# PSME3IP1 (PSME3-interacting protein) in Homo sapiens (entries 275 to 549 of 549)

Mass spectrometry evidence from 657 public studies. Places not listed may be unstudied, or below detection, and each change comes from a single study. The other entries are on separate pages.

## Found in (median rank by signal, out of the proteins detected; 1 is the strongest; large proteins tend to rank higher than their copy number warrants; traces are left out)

• naive T cells — no. 2800 of 5400 (1 study)
• MRC-5 cells (Homo sapiens with Simian adenovirus Y25 with Severe acute respiratory syndrome coronavirus 2) — no. 3000 of 5900 (1 study)
• metastatic pancreatic ductal adenocarcinoma tumor — no. 3200 of 7000 (1 study)
• tumor — no. 3100 of 6200 (1 study)
• HPNE cells — no. 2700 of 4900 (1 study)
• SiHa cells (Homo sapiens with Human papillomavirus type 16) — no. 2500 of 3900 (1 study)
• Caco-2 cells — no. 3000 of 5700 (4 studies, 2300 to 3200)
• HFF-1 cells — no. 3400 of 7200 (2 studies, 3000 to 3700)
• monocytes — no. 2500 of 3900 (1 study)
• NCI-H1650 cells — no. 2300 of 3300 (1 study)
• hematopoietic stem cells — no. 2300 of 3500 (1 study)
• memory T cells — no. 3000 of 5500 (1 study)
• SW48 cells — no. 2300 of 3400 (1 study)
• MDA-MB-468 cells — no. 3100 of 6200 (4 studies, 2500 to 3700)
• DKFZ-BT66 cells — no. 3000 of 5700 (1 study)
• Huh7 cells — no. 3500 of 7600 (7 studies, 2800 to 4600)
• LM2 cells — no. 3400 of 7400 (1 study)
• BT-474 cells — no. 3100 of 5800 (4 studies, 2200 to 3800)
• PANC-1 cells — no. 3500 of 7800 (3 studies, 3000 to 3500)
• HGEK-16 gingival keratinocytes (Homo sapiens with Aggregatibacter aphrophilus) — no. 2300 of 3300 (1 study)
• kidney tubular epithelial cells — no. 3900 of 9200 (1 study)
• HT-29 cells — no. 3500 of 7500 (5 studies, 1300 to 3900)
• lung adenocarcinoma cells — no. 3400 of 7100 (2 studies, 2100 to 4700)
• iPSC-derived astrocytes (Homo sapiens with JC polyomavirus) — no. 3500 of 7600 (1 study)
• ABC-1 cells — no. 2300 of 3300 (1 study)
• LM3 cells — no. 2900 of 5300 (1 study)
• induced regulatory T cells — no. 2400 of 3500 (1 study)
• SaOS-2 cells — no. 3400 of 7000 (1 study)
• peripheral blood mononuclear cells — no. 3200 of 6300 (3 studies, 3000 to 3600)
• C-28/I2 cells — no. 2500 of 3800 (1 study)
• THP-1 macrophages — no. 3000 of 5500 (7 studies, 490 to 3500)
• colorectal adenoma — no. 3200 of 6300 (2 studies, 3000 to 3500)
• MM6 cells — no. 3200 of 5900 (1 study)
• breast — no. 3100 of 5900 (1 study)
• OECM-1 cells — no. 3400 of 6700 (1 study)
• Huh7 cells (Homo sapiens with SARS coronavirus) — no. 3300 of 6500 (1 study)
• Merkel cell carcinoma xenograft tumor (Homo sapiens with Mus musculus) — no. 4300 of 11000 (1 study)
• lentoid bodies — no. 3800 of 8700 (1 study)
• MRC-5 cells — no. 3200 of 5900 (1 study)
• MKL-1 cells (Homo sapiens with Merkel cell polyomavirus) — no. 2600 of 3900 (1 study)
• SW480 and SW620 cells — no. 2500 of 3700 (1 study)
• mesangial cells — no. 3400 of 6800 (1 study)
• iPSC-derived astrocytes — no. 3500 of 6900 (2 studies, 3300 to 3700)
• T-REx-293 cells — no. 3500 of 7100 (2 studies, 3100 to 3900)
• mammary xenograft tumor (Homo sapiens with Mus musculus) — no. 3800 of 8100 (1 study)
• neural progenitor cells — no. 3600 of 7300 (3 studies, 770 to 4000)
• colon cancer cells — no. 3300 of 6100 (1 study)
• dermal lymphatic endothelial cells — no. 2900 of 4600 (1 study)
• tumor pericytes — no. 3100 of 5600 (1 study)
• EGI-1 cells — no. 3200 of 5800 (1 study)
• LGG275 astrocytoma cells — no. 3100 of 5300 (1 study)
• LPS141 cells — no. 3500 of 6600 (1 study)
• Hs 578T cells — no. 3100 of 5500 (1 study)
• HMy2.C1R cells — no. 3700 of 7700 (1 study)
• iPSC-derived myoblasts — no. 3200 of 5700 (1 study)
• pericytes — no. 3400 of 6500 (1 study)
• hTERT RPE-1 cells — no. 3800 of 7800 (2 studies, 2800 to 4700)
• cholangiocytes — no. 3700 of 7500 (1 study)
• acute myeloid leukemia cells — no. 2800 of 4300 (1 study)
• iPSC-derived retinal pigment epithelium — no. 3700 of 7600 (1 study)
• BT40 cells — no. 2900 of 4600 (1 study)
• peripheral blood AML blasts — no. 3200 of 5500 (1 study)
• WaGa cells (Homo sapiens with Merkel cell polyomavirus) — no. 2700 of 4000 (1 study)
• kidney tubules — no. 3000 of 5000 (1 study)
• iPSC-derived microglia — no. 3500 of 6700 (2 studies, 3300 to 3700)
• K029A cells — no. 3500 of 6600 (1 study)
• urothelial cells — no. 3700 of 7500 (1 study)
• Burkitt lymphoma tumor — no. 3000 of 4900 (1 study)
• Flp-In 293 cells — no. 3800 of 7700 (1 study)
• CD8+ CAR-T cells — no. 3500 of 6400 (1 study)
• microglia — no. 3700 of 7200 (1 study)
• iPSC-derived cardiomyocytes — no. 3500 of 6400 (4 studies, 860 to 4400)
• MDA-MB-415 cells — no. 2800 of 4000 (1 study)
• BE(2)-C cells — no. 3800 of 7400 (1 study)
• THP-1 macrophages (Homo sapiens with Vaccinia virus) — no. 3700 of 7200 (1 study)
• VL-17A cells — no. 3400 of 6100 (1 study)
• bladder cancer cell lines — no. 3100 of 4900 (1 study)
• transplanted colon organoids — no. 3600 of 6700 (1 study)
• urothelial cells (Homo sapiens with BK polyomavirus) — no. 3800 of 7500 (1 study)
• peripheral blood leukocytes — no. 2800 of 4100 (1 study)
• SCC13 cells — no. 2900 of 4400 (1 study)
• HFFF2 cells (Homo sapiens with Human betaherpesvirus 5) — no. 3700 of 6800 (1 study)
• osteosarcoma cells — no. 3800 of 7100 (1 study)
• N/TERT keratinocytes — no. 3100 of 4700 (1 study)
• HEL cells — no. 3300 of 5500 (1 study)
• breast tumor — no. 3300 of 5400 (2 studies, 2800 to 3800)
• cerebral organoids — no. 3800 of 7200 (4 studies, 2800 to 4900)
• TT cells — no. 4100 of 8100 (1 study)
• HBEC3-KT cells — no. 3100 of 4600 (1 study)
• oral squamous cell carcinoma — no. 3100 of 4600 (1 study)
• iPSC-derived cardiomyocyte differentiation culture — no. 3000 of 4400 (1 study)
• monocyte-derived macrophages — no. 3500 of 5800 (3 studies, 3300 to 4200)
• CD4+ T cells — no. 4000 of 7700 (2 studies, 3000 to 5000)
• dermal fibroblasts — no. 3600 of 6300 (2 studies, 2300 to 4900)
• HepG2 cells — no. 4000 of 7700 (13 studies, middle half 3200 to 4400)
• SK-N-SH cells (Homo sapiens with Severe acute respiratory syndrome coronavirus 2) — no. 3100 of 4600 (1 study)
• naive pluripotent stem cells — no. 3000 of 4300 (1 study)
• prostate cancer organoids — no. 3900 of 7100 (1 study)
• HFFF-TERT fibroblasts (Homo sapiens with Human betaherpesvirus 5) — no. 4100 of 7800 (1 study)
• MCF10A cells — no. 4000 of 7200 (5 studies, 3600 to 4600)
• OV81.2 cells — no. 4000 of 7200 (1 study)
• AsPC-1 cells — no. 3800 of 6700 (1 study)
• DKFZ-BT40 cells — no. 3500 of 5600 (1 study)
• OVCAR-8 cells — no. 3800 of 6300 (2 studies, 3500 to 4000)
• iPSC-derived macrophages — no. 4500 of 9100 (1 study)
• MDA-MB-231-LM2 cells — no. 3600 of 5600 (1 study)
• H441 cells — no. 4200 of 7700 (2 studies, 3300 to 5100)
• ovarian tumor — no. 4300 of 8100 (2 studies, 3500 to 5100)
• cortical organoids — no. 3400 of 4900 (3 studies, 2700 to 3700)
• skin organoid epidermis — no. 4000 of 7100 (1 study)
• SW1463 cells — no. 4500 of 8600 (1 study)
• esophagus — no. 3700 of 5900 (2 studies, 3400 to 4000)
• bone marrow mesenchymal stem cells — no. 4100 of 7100 (1 study)
• KYSE-270 cells — no. 4400 of 8300 (1 study)
• fibroblasts (Homo sapiens with human cytomegalovirus) — no. 3900 of 6600 (1 study)
• HMC3 cells — no. 4400 of 8200 (1 study)
• HFFF2 cells — no. 4000 of 6700 (1 study)
• peripheral blood leukemia cells — no. 3700 of 5600 (3 studies, 3300 to 3800)
• colon goblet cells — no. 4000 of 6800 (1 study)
• pancreas — no. 3900 of 6200 (1 study)
• Panc 10.05 cells — no. 3600 of 5500 (1 study)
• HFF-1 cells (Homo sapiens with Human betaherpesvirus 5) — no. 3500 of 5100 (1 study)
• pancreatic stroma — no. 3600 of 5300 (1 study)
• lung — no. 4900 of 9800 (2 studies, 4500 to 5300)
• kidney tubulointerstitium — no. 4100 of 6800 (1 study)
• pancreatic tumor — no. 4500 of 8200 (2 studies, 4400 to 4700)
• aortic smooth muscle cells — no. 3600 of 5300 (1 study)
• LS1034 cells — no. 4500 of 7900 (1 study)
• KM12 cells — no. 4200 of 6700 (1 study)
• induced neurons — no. 4500 of 7600 (3 studies, 2600 to 5500)
• choroid plexus organoids — no. 4100 of 6300 (1 study)
• liver sinusoidal endothelial cells — no. 4300 of 6800 (1 study)
• VCaP cells — no. 4400 of 7100 (1 study)
• cultured breast cell line — no. 4400 of 6900 (1 study)
• RCC4 cells — no. 4200 of 6300 (1 study)
• IMR-90 cells — no. 4700 of 7500 (1 study)
• COR-L24 cells — no. 5100 of 8500 (1 study)
• synovial membrane — no. 4800 of 7000 (1 study)
• PSN1 cells — no. 5400 of 8900 (1 study)
• prefrontal cortex — no. 5400 of 8500 (1 study)

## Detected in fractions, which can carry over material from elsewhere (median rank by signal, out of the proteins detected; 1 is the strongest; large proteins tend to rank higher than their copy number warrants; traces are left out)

• Huh7 cells, cytoplasm — no. 560 of 5700 (1 study)
• U2OS cells, nucleus — no. 710 of 3100 (1 study)
• colorectal cancer cell lines, culture medium — no. 930 of 4100 (1 study)
• pancreatic cancer cell lines, culture medium — no. 950 of 4100 (1 study)
• lung cancer cell lines, culture medium — no. 1100 of 4100 (1 study)
• naive pluripotent stem cells, chromatin — no. 1600 of 5600 (1 study)

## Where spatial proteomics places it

• cytosol (UniProt gives nucleus) — U2OS cells, Flp-In 293 cells, SGBS adipocytes, A549 cells

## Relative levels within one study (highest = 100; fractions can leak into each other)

• haematopoietic and lymphoid cancer cell lines 100, autonomic ganglia cancer cell lines 47, large intestine cancer cell lines 47, pancreas cancer cell lines 46, down to thyroid cancer cells 20
• HCC1937 cells 100, MDA-MB-468 cells 54, HCC1599 cells 51, MDA-MB-453 cells 49, down to HCC2157 cells 34
• OCI-AML5 cells 100, OCI-AML2 cells 93, SIG-M5 cells 91, SKM-1 cells 87, down to HL-60 cells 39
• SK-MEL-1 cells 100, RPMI-7951 cells 75, SH-4 cells 72, A375 cells 70, down to SK-MEL-3 cells 21
• HPB-ALL cells 100, KARPAS-45 cells 68, P12-ICHIKAWA cells 66, MOLT-3 cells 64, down to TALL-104 cells 41
• SU.86.86 cells 100, TT cells 63, KYSE-270 cells 45, COR-L24 cells 38
• HLE cells 100, PH5CH hepatocytes 58, SNU-387 cells 45, HLF cells 45, down to PLC/PRF/5 cells 10
• A431 cells 100, Jurkat cells 93, K562 cells 89, BLM cells 87, down to MCF7 cells 49
• HPAC cells 100, MIA PaCa-2 cells 81, SW1990 cells 76, PANC-1 cells 34, down to Panc 10.05 cells 29
• HLE cells 100, PH5CH-LTm cells 94, PH5CM-LTb1 cells 82, PH5CH cells 58, down to PLC/PRF/5 cells 10
• fractions of neural stem cells: cytosol 100, whole 97, nucleus 38
• fractions of HEK293T cells: whole 100, microsomes 75, REEP5-positive ER membrane vesicles 39
• fractions of HEK293T cells: SEC61b-positive ER membrane vesicles 100, whole 52, microsomes 43

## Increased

• primary B cells isolated from human peripheral blood and cultured; EBV infection (2 days) vs uninfected: 1.4-fold (n=3)
• primary B cells isolated from human peripheral blood and cultured; EBV infection (4 days) vs uninfected: 1.7-fold (n=3)
• primary B cells isolated from human peripheral blood and cultured; EBV infection (7 days) vs uninfected: 1.6-fold (n=3)
• primary B cells isolated from human peripheral blood and cultured; EBV infection (14 days) vs uninfected: 1.4-fold (n=3)
• primary B cells isolated from human peripheral blood and cultured; EBV infection (28 days) vs uninfected: 1.4-fold (n=3)
• human BT-549 breast cancer cells vs human MCF-10A breast epithelial cells; BT-549 triple-negative breast cancer cells vs non-tumorigenic MCF-10A cells: 7.3-fold (n=9)
• colon tissue from colorectal cancer patients; colorectal cancer tumor vs adjacent normal tissue: 1.7-fold (n=45)
• cultured human cells (FamC set); Torin vs DMSO: 1.4-fold (n=4)
• hepatic progenitor cells (day 9 of differentiation) derived from human embryonic stem cells; HNF4A DNA-binding domain deletion vs wild type, at day 9: 1.7-fold (n=4)
• immature hepatocytes (day 16 of differentiation) derived from human embryonic stem cells; HNF4A DNA-binding domain deletion vs wild type, at day 16: 2-fold (n=4)
• human HFF-1 foreskin fibroblasts; HCMV infection (72 h) vs mock, in wild-type cells: 1.7-fold (n=4)
• human induced pluripotent stem cells 201B7 vs human dermal fibroblasts HDF1388 in culture; iPSC 201B7 vs parental dermal fibroblasts: 2.1-fold (n=3)
• human K029A melanoma cells; chronic BRAF-inhibitor resistant vs parental, both DMSO-treated: 1.8-fold (n=3)
• human MDA-MB-231 breast cancer cells vs human MCF-10A breast epithelial cells; MDA-MB-231 triple-negative breast cancer cells vs non-tumorigenic MCF-10A cells: 7.8-fold (n=9)
• human induced pluripotent stem cell-derived retinal pigment epithelium monolayers; 48 h after enzymatic dissociation vs undissociated monolayer: 1.8-fold (n=3)
• human WaGa Merkel cell carcinoma cells; TA shRNA knockdown vs no knockdown, both with doxycycline for 9 days: quantified only in TA knockdown (n=3)

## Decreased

• human 1BR3-hTERT immortalized fibroblasts; 6 Gy irradiation (48 h) vs untreated, in PBRM1 knockout cells: 1.6-fold (n=2)
• human A549 lung carcinoma cells (lysate); actinomycin D + nutlin-3a vs untreated: 2.1-fold (n=3)
• differentiated epithelial cells of human colon organoids grown in vitro vs stem cells of human colon organoids grown in vitro; differentiated cells vs stem cells: 1.6-fold (n=3)
• esophageal biopsies from humans; Barrett's esophagus vs normal esophagus: 1.6-fold (n=5)
• human HEK293 cells; MRPS31 knockout vs wild type: 2.3-fold (n=4)
• human HEK293T cells; cPDS vs untreated: 1.6-fold (n=5)
• human HEK293T cells; MG132 vs DMSO in cysteine-free medium: 1.6-fold (n=4)
• hepatic progenitor cells (day 9 of differentiation) derived from human embryonic stem cells; HNF4A SUMO consensus motif mutant (K365R, D367A) vs wild type, at day 9: 1.8-fold (n=4)
• human HepG2 cells; simvastatin (25 µM, 48 h) vs vehicle control: quantified only in control (n=3, technical repeats)
• human HT-1080 fibrosarcoma cells; miR-940 overexpression vs control pre-miR transfection: 1.7-fold (n=4)
• human HT29 colorectal cancer cells; PHD2 and GSTP1 double knockout vs control: 1.8-fold (n=3)
• NP-40-soluble fraction of human IMR90 lung fibroblasts; replicative senescent vs proliferative, both ATP-supplemented: 1.6-fold (n=4)
• proliferative early-passage human IMR90 lung fibroblasts; serum starvation (0.01% FBS, 1 day) vs complete medium: 1.7-fold (n=3)
• human hiPSC-derived Ngn2-induced neurons vs human hiPSCs; Ngn2-induced neurons (18 days) vs hiPSCs: 5.5-fold (n=2)
• day-12 induced neurons derived from human H9 embryonic stem cells; ATG12 knockout vs wild type: 1.5-fold (n=3)
• human iPSC-derived cells carrying doxycycline-inducible NGN2, cultured feeder-free; day 7 of neuronal induction vs undifferentiated iPSCs: 2.1-fold (n=3)
• human iPSC-derived cells carrying doxycycline-inducible NGN2, cultured feeder-free; day 14 of neuronal induction vs undifferentiated iPSCs: 2.5-fold (n=3)
• human iPSC-derived cardiomyocytes; day 60 vs day 5 of maturation, wild type: 4-fold (n=3)
• human iPSC-derived cardiomyocytes; day 60 vs day 5 of maturation, cTnC D65A mutant: 3.8-fold (n=3)
• human induced pluripotent stem cells differentiated into keratinocytes in culture; day 17 of differentiation vs day 0: 2.2-fold (n=5)
• human KOLF2.1J iPSCs differentiated into neurons in culture; day 3 of neuronal differentiation vs undifferentiated iPSCs: 2-fold (n=5)
• human KOLF2.1J iPSCs differentiated into neurons in culture; day 7 of neuronal differentiation vs undifferentiated iPSCs: 11-fold (n=5)
• human KOLF2.1J iPSCs differentiated into neurons in culture; day 10 of neuronal differentiation vs undifferentiated iPSCs: 17-fold (n=5)
• human KOLF2.1J iPSCs differentiated into neurons in culture; day 14 of neuronal differentiation vs undifferentiated iPSCs: 34-fold (n=5); this study has 2 more such comparisons
• human Ff-I01 iPSCs differentiated into hepatocyte-like cells in 2D culture; day 7 of differentiation vs day 0 iPSCs: 1.6-fold (n=3)
• human Ff-I01 iPSCs differentiated into hepatocyte-like cells in 2D culture; day 9 of differentiation vs day 0 iPSCs: 1.6-fold (n=3)
• human Ff-I01 iPSCs differentiated into hepatocyte-like cells in 2D culture; day 11 of differentiation vs day 0 iPSCs: 2.4-fold (n=3)
• human Ff-I01 iPSCs differentiated into hepatocyte-like cells in 2D culture; day 13 of differentiation vs day 0 iPSCs: 3.7-fold (n=3); this study has 2 more such comparisons
• human K562 cells with SNORD127 gene inactivated; PMA vs untreated, in SNORD127-inactivated cells: 1.6-fold (n=3)
• human K562 chronic myeloid leukemia cells and their imatinib-resistant derivative ImR; imatinib-resistant ImR vs parental K562, both drug-free: 1.4-fold (n=4)
• human K562 cells stably transduced with a lentiviral vector; LIN28A overexpression vs empty vector: 1.3-fold (n=3)
• immortalized human KM155C25 skeletal muscle satellite cells; differentiation day 1 (24 h) vs proliferating myoblasts (day -1): 1.3-fold (n=3)
• immortalized human KM155C25 skeletal muscle satellite cells; differentiation day 2 (48 h) vs proliferating myoblasts (day -1): 1.4-fold (n=3)
• immortalized human KM155C25 skeletal muscle satellite cells; differentiation day 3 (72 h) vs proliferating myoblasts (day -1): 1.5-fold (n=3)
• immortalized human KM155C25 skeletal muscle satellite cells; differentiation day 4 (96 h) vs proliferating myoblasts (day -1): 1.6-fold (n=3)
• human LNCaP cells; compound T (48 h) vs DMSO: 1.8-fold (n=3)
• human LUHMES cells differentiated towards neurons in culture; day 15 of differentiation vs day 0, wild type: 2.9-fold (n=3)
• human MDA-MB-231 breast cancer cells; palbociclib (7 days) vs DMSO, in serum-containing medium: 2-fold (n=2)
• human MDA-MB-231 breast cancer cells; palbociclib (7 days) vs DMSO, serum-free medium for the last 24 h: 1.8-fold (n=3)
• serum-free culture medium of human MDA-MB-231 breast cancer cells; palbociclib (7 days) vs DMSO: 1.5-fold (n=3)
• human MDA-MB-435 cells; CPYPP (10 µM, 24 h) vs untreated: 2.1-fold (n=2)
• human MOLM-14 acute myeloid leukemia cells; 100 nM crenolanib vs DMSO control: 1.4-fold (n=3)
• human MOLM-14 acute myeloid leukemia cells; crenolanib plus HPI-1 combination vs DMSO control: 1.3-fold (n=3)
• human OE33 oesophageal adenocarcinoma cells; radioresistant OE33R vs parental radiosensitive OE33P: 1.5-fold (n=4)
• human PaTu-8902 pancreatic cancer cells; 500 nM brequinar (7 days) vs DMSO: 1.3-fold (n=3)
• primary human hepatocytes in culture; diclofenac (6 h) vs untreated: 1.8-fold (n=3)
• human ReNcell neural stem cells differentiated into neurons; day 8 vs day 0 of neuronal induction, 2D culture: 1.7-fold (n=2)
• human ReNcell neural stem cells differentiated into neurons; day 18 vs day 0 of neuronal induction, 2D culture: 1.9-fold (n=2)
• human ReNcell neural stem cells differentiated into neurons; day 8 vs day 0 of neuronal induction, 3D culture: 1.4-fold (n=2)
• human ReNcell neural stem cells differentiated into neurons; day 18 vs day 0 of neuronal induction, 3D culture: 2-fold (n=2)
• human RPE1 cells arrested in G1 with palbociclib; palbociclib 6 days vs 2 days: 1.4-fold (n=3)
• in vitro differentiated human SGBS adipocytes; 10 µM TCBPA vs DMSO (8 days): 1.6-fold (n=4)
• human SH-SY5Y neuroblastoma cells; retinoic acid (7 days) vs vehicle: 1.6-fold (n=3)
• human SH-SY5Y neuroblastoma cells; FT671 vs DMSO, undifferentiated: 1.7-fold (n=3)
• human SH-SY5Y neuroblastoma cells; retinoic acid in 10% FBS for 6 days vs undifferentiated: 2.1-fold (n=3)
• human SH-SY5Y neuroblastoma cells; retinoic acid then retinoic acid plus TPA in 10% FBS for 6 days vs undifferentiated: 1.9-fold (n=3)
• human SNU-C5 colorectal cancer cells; EPEC-1 TirAA infection (2 h) vs uninfected: 1.3-fold (n=2)
• intact dorsal forebrain-enriched telencephalic organoids grown from human H9 embryonic stem cells; day 60 vs day 40: 1.4-fold (n=3)
• PMA-differentiated human THP-1 macrophages; MVA infection (12 h) vs mock-infected (12 h): 1.4-fold (n=2)
• PMA-differentiated human THP-1 macrophages; MVA infection with cytosine arabinoside (12 h) vs mock-infected (12 h): 1.4-fold (n=2)
• human U937 promonocytic cells; prostratin vs untreated: 1.4-fold (n=3)
• human U937 promonocytic cells; DON vs untreated: 1.5-fold (n=3)
• human U937 promonocytic cells; DON plus prostratin vs untreated: 1.7-fold (n=3)
• human WI-38 fibroblast cells; aging vs control: 2.9-fold

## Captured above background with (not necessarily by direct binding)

• streptavidin pull-downs of biotinylated proteins from human A375 melanoma cells expressing miniTurbo-tagged SOX10 vs streptavidin pull-downs of biotinylated proteins from human A375 melanoma cells expressing nuclear-localized miniTurbo; N-terminal miniTurbo-SOX10 pull-down vs NLS-miniTurbo control: quantified only in mT-SOX10 (n=3)
• BioID proximity-labeling pull-downs from human Flp-In T-REx 293 cells; BirA-ADAR1 p110 EAA mutant vs BirA-GFP, both interferon alpha 2a treated: quantified only in p110 EAA IFN (n=3)
• BioID proximity-labeling pull-downs from human Flp-In T-REx 293 cells; BirA-ADAR1 p110 EAA mutant vs BirA-GFP, both poly(I:C) treated: quantified only in p110 EAA poly(I:C) (n=3)
• streptavidin pull-downs of biotinylated proteins from human HAP1 cells; TurboID-PARP7 pull-down vs parental cells without TurboID: quantified only in TurboID-PARP7 (n=3)
• streptavidin pull-downs from in situ SDA-photo-crosslinked human HCT116 cells; biotin-tagged PSMB4 pull-down vs untagged wild-type control, both crosslinked: 2.7-fold (n=3)
• streptavidin pull-downs of biotinylated proteins from human HEK293 (Flp-In T-REx) cells expressing PSMA4-miniTurbo vs streptavidin pull-downs of biotinylated proteins from human HEK293 (Flp-In T-REx) cells expressing miniTurbo alone; PSMA4-miniTurbo pull-down vs miniTurbo-only control pull-down, both untreated: 2-fold (n=4)
• streptavidin pull-downs from human HEK293 cells; EHMT2-BirA*Flag pull-down vs BirA*Flag alone: 9.8-fold (n=3)
• streptavidin pull-downs from human HEK293 cells; BirA*Flag-tLT330 pull-down vs BirA*Flag alone: 3.3-fold (n=3)
• anti-GFP pull-downs from human HEK293 cells; GFP-NRBP1 pull-down vs wild-type cells (no GFP), untreated: quantified only in GFP-NRBP1 untreated (n=5, technical repeats)
• streptavidin pull-downs from human HEK293T (Flp-In T-REx 293) cells with tetracycline-induced expression of the biotin ligase BirA*, grown with biotin; PSMA4-BirA* pull-down vs BirA* alone: 14-fold (n=4)
• streptavidin pull-downs of biotinylated proteins from human MRC-5/hTERT lung fibroblasts expressing TurboID fusions; IRF9-TurboID vs TurboID-GFP, both with IFN-α2 for 20 min: 2.7-fold (n=3)
• streptavidin pull-downs of biotinylated proteins from human MRC-5/hTERT lung fibroblasts expressing TurboID fusions; IRF9-TurboID vs TurboID-GFP, both with IFN-α2 for 120 min: 4-fold (n=3)
• BioID proximity-labelled proteins from human T-REx HEK293 cells; NS5 BioID vs negative control: 2.9-fold (n=4)
• streptavidin pull-downs from human U2OS cell lines stably expressing TurboID constructs; TurboID-PML wild type vs TurboID alone: 3.7-fold (n=3)
• streptavidin pull-downs from human U2OS cell lines stably expressing TurboID constructs; TurboID-PML 3MAS mutant vs TurboID alone: 2.6-fold (n=3)
• streptavidin pull-downs from human U2OS cell lines stably expressing TurboID constructs; TurboID-PML wild type vs TurboID alone, both with arsenic trioxide: quantified only in PML WT ATO (n=3)
• streptavidin pull-downs from human U2OS Flp-In T-REx cells expressing TurboID fusions, induced with tetracycline for 24 h; TurboID-TAp53β pull-down vs TurboID alone: 4.7-fold (n=3)
• streptavidin pull-downs from human U2OS Flp-In T-REx cells expressing TurboID fusions, induced with tetracycline for 24 h; TurboID-Δ133p53α pull-down vs TurboID alone: 2.9-fold (n=3)
• streptavidin pull-downs from human U2OS Flp-In T-REx cells expressing TurboID fusions, induced with tetracycline for 24 h; TurboID-Δ40p53α pull-down vs TurboID alone: 5.2-fold (n=3)

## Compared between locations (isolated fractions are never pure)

• Homo sapiens culture medium; CAF secretome vs colorectal cancer cell secretome: 1.6-fold lower (n=9)
• Homo sapiens CD4+ T cells; nucleus vs cytosol, resting cells: 2.5-fold lower (n=3)
• Homo sapiens CD4+ T cells; membrane/organelle fraction vs cytosol, resting cells: 1.7-fold lower (n=3)
• Homo sapiens; foreskin fibroblasts vs HS980 embryonic stem cells: 1.3-fold lower (n=3)
• human HEK293T cells expressing cleavable epitope-tagged REEP5; microsomes vs cell lysate: 1.5-fold lower (n=3)
• Homo sapiens; HepG2 cells vs PH5CH hepatocytes: 2.2-fold lower (n=3)
• Homo sapiens; HT-29 cells vs iPSCs: 1.3-fold higher (n=3)
• Homo sapiens iPSC-derived cortical neurons; neurites vs somata, wild-type ZNF804A: 1.9-fold lower (n=5)
• human neural stem cells; nucleus vs whole cell input: 2.2-fold lower (n=4)
• human neural stem cells; nucleus vs cytosol: 2.6-fold lower (n=4)
• Homo sapiens; hSYN1::dTomato+ neurons vs SOX2::EGFP+ progenitors at day 40: 1.5-fold lower (n=3)

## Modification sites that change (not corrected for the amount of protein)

• K169 acetylation (Q9GZU8): human HAP1 cells; MS-275 (3 µM, 24 h) vs untreated: 1.4-fold lower (n=3)
• K169 acetylation (Q9GZU8): human JJN3 multiple myeloma cells; KANSL2 knockout vs wild type: 1.3-fold higher (n=4)
• S167 phosphorylation (Q9GZU8): human retinal pigment epithelial cells; USP7 inhibitor (2 h) vs untreated: 1.6-fold higher (n=3)
• S167 phosphorylation (Q9GZU8): human retinal pigment epithelial cells; USP7 inhibitor (4 h) vs untreated: 2.2-fold higher (n=2)
• S167 phosphorylation (Q9GZU8): human retinal pigment epithelial cells; okadaic acid vs untreated: 3.3-fold higher (n=3)